Title: Arabidopsis thaliana At3g18940, Uncharacterized protein At3g18940

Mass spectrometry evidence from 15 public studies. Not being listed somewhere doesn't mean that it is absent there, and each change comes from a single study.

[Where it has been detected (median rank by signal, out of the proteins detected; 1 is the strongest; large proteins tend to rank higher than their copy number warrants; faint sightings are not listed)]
- cultured cells — #2300 of 4700 (2 studies, 1800 to 2800)
- cell suspension culture — #2400 of 4800 (1 study)
- mature pollen — #2300 of 3700 (1 study)
- whole plant — #3700 of 7700 (2 studies, 2800 to 4500)
- leaf — #2800 of 4300 (1 study)
- seedling — #3300 of 5600 (6 studies, 1800 to 4700)
- seed — #4100 of 7800 (1 study)

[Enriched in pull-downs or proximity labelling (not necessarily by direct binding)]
- affinity purifications from Arabidopsis thaliana seedlings; PAG1 pull-down vs untagged Col-0 control, both without ATP: quantified only in PAG1 no ATP (n=3)
- affinity purifications from Arabidopsis thaliana seedlings; PAG1 pull-down vs untagged Col-0 control, both with ATP: quantified only in PAG1 +ATP (n=3)